# Near-surface (15 m) suspended particles in the oxygenated North Pacific Gyre, small-molecule panel

Seawater from 15 m in the oligotrophic North Pacific Subtropical Gyre, where oxygen is present throughout the water column, was filtered through 0.2 µm membranes to collect the plankton and microbial community. Metabolites were extracted from the filters and measured with a targeted reversed-phase LC-MS panel that includes amino acids, nucleobase derivatives and other nitrogen-containing compounds. This site serves as an oxygenated counterpart to the tropical oxygen deficient zone stations.

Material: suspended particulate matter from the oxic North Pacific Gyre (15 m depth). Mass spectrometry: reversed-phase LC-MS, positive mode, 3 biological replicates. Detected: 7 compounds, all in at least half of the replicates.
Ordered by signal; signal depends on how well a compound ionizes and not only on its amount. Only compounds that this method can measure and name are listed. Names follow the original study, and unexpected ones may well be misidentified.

{"Rank": 1, "Name": "Choline"}
{"Rank": 2, "Name": "Phenylalanine"}
{"Rank": 3, "Name": "Tryptophan"}
{"Rank": 4, "Name": "Methylthioadenosine"}
{"Rank": 5, "Name": "Xanthine"}
{"Rank": 6, "Name": "Pyridoxamine"}
{"Rank": 7, "Name": "Agmatine"}

Choline gives by far the strongest signal, followed by phenylalanine and tryptophan. Because different compounds ionize with very different efficiencies, these peak-area ranks are only a rough indication of relative amounts.